## Cricetulus griseus Tmem43 – Transmembrane protein 43

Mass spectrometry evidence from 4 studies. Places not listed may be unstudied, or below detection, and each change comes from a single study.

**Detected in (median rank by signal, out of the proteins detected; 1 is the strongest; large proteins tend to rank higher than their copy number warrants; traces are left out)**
  CHO-K1GS cells  #230 of 4700 (1 study)
  CHO-K1 cells  #500 of 4400 (3 studies, 380 to 560)
  V79 cells  #420 of 2200 (1 study)